## Proteome of human A549 lung adenocarcinoma cells after the dual-ligand BET PROTAC 2J2V versus DMSO

2J2V is a dual-ligand proteolysis-targeting chimera. It carries two copies of the BET bromodomain ligand JQ1 and two copies of a ligand for the VHL E3 ubiquitin ligase, which is meant to tag the BET proteins BRD2, BRD3 and BRD4 for proteasomal degradation. A549 lung adenocarcinoma cells were exposed to 10 nM 2J2V or to the DMSO vehicle for 4 hours, and whole-cell proteomes were compared by label-free data-independent acquisition.

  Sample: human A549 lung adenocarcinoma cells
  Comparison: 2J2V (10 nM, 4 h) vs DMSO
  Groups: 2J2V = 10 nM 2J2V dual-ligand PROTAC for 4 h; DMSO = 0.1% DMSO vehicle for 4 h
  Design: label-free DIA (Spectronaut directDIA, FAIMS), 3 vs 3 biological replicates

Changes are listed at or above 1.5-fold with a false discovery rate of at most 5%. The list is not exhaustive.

Of 7502 proteins compared, none was higher and 2 lower in “2J2V” than in “DMSO”.

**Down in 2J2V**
Bromodomain-containing protein 4 (BRD4): 9.4-fold; Ribosome biogenesis protein NSA2 homolog (NSA2): 1.7-fold.

BRD4, the main intended target, is the most strongly reduced protein, which is consistent with selective degradation within the short treatment window. The other protein reduced is NSA2, a ribosome biogenesis factor, and it falls only modestly. Its link to BET loss or to the compound is not established.